C35E7.6, CABIT domain-containing protein in Caenorhabditis elegans

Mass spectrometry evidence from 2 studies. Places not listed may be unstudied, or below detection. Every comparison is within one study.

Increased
insoluble protein aggregates from Caenorhabditis elegans | day 6 vs day 0, wild type | quantified only in wt D6 (n=3)

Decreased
whole L1 larvae of Caenorhabditis elegans (wild type N2) | UV-B (60 mJ/cm2, 6 h) vs mock treatment | 3.1× (n=5)
whole L1 larvae of Caenorhabditis elegans lin-52(n771) mutants | UV-B (60 mJ/cm2, 6 h) vs mock treatment | 4× (n=5)